Homo sapiens BTBD3 BTB/POZ domain-containing protein 3

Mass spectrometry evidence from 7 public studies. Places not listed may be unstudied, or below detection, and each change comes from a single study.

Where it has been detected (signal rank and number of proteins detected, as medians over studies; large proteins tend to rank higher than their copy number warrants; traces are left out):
  blastocyst; #3300 of 5800 (1 study)
  germinal vesicle oocytes; #4000 of 6000 (1 study)

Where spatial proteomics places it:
  cytosol; NCI-H2009 cells

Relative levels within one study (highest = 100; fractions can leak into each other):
  HCC1569 cells 100, SK-BR-3 cells 66, BT-549 cells 57, LCC2 cells 56, down to HCC70 cells 37
  CAL-51 cells 100, SUM149PT cells 82, HCC1419 cells 77, BT-20 cells 71, down to HCC38 cells 54
  HAL-01 cells 100, 697 cells 99, MOLT-16 cells 90, HPB-ALL cells 86, down to TANOUE cells 17

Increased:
  human Ff-I01 iPSCs differentiated into hepatocyte-like cells in 2D culture | day 13 of differentiation vs day 0 iPSCs | 4× (n=3)
  human Ff-I01 iPSCs differentiated into hepatocyte-like cells in 2D culture | day 21 of differentiation vs day 0 iPSCs | 6.3× (n=3)
  human ReNcell neural stem cells differentiated into neurons | day 3 vs day 0 of neuronal induction, 2D culture | 1.8× (n=2)
  human ReNcell neural stem cells differentiated into neurons | day 8 vs day 0 of neuronal induction, 2D culture | 1.8× (n=2)
  human ReNcell neural stem cells differentiated into neurons | day 18 vs day 0 of neuronal induction, 2D culture | 1.7× (n=2)
  human ReNcell neural stem cells differentiated into neurons | day 3 vs day 0 of neuronal induction, 3D culture | 1.6× (n=2); this study has 2 more such comparisons

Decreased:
  human OMM2.5 uveal melanoma cells expressing Cas9 with a doxycycline-inducible CDS2 sgRNA | doxycycline-induced CDS2 knockout vs DMSO vehicle | 1.3× (n=3)